== Activator of SUMO 1 (Aos1), Drosophila melanogaster ==

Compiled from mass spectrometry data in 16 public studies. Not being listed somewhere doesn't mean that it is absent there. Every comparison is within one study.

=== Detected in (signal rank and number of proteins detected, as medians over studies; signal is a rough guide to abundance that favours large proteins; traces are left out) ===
S2 cells (Drosophila melanogaster with Cricket paralysis virus) — #300 of 1400 (1 study)
S2 cells — #330 of 1400 (1 study)
S2R+ cells — #610 of 4200 (1 study)
embryo — #510 of 1600 (1 study)
trachea — #440 of 700 (1 study)
prepupa — #1500 of 6900 (1 study)
whole body — #1400 of 4900 (2 studies, 890 to 1900)
testis — #1500 of 5700 (1 study)
head — #1500 of 5300 (3 studies, 1200 to 1700)
midgut — #1400 of 2400 (1 study)
larva — #2000 of 5100 (2 studies, 2000 to 2100)

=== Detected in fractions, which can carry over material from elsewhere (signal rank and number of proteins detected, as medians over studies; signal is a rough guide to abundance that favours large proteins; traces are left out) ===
L2-4 cells, cytoplasm — #400 of 3300 (1 study)
embryo, nuclear matrix — #280 of 1300 (1 study)
L2-4 cells, soluble nuclear extract — #490 of 3800 (1 study)
L2-4 cells, chromatin — #490 of 3400 (1 study)
L2-4 cells, membranes — #540 of 3900 (1 study)

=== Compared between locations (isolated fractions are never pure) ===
jump muscle vs flight muscle [Drosophila melanogaster]: 1.8-fold lower (n=2)

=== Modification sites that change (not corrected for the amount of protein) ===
K311 SUMOylation (diGly remnant on lysine) (Q7KSM5): 6xHis-SUMO-TR pull-down vs wild-type control pull-down [ovaries of adult Drosophila melanogaster, Ni-affinity purified and K-GG enriched]: quantified only in His-SUMO (n=3)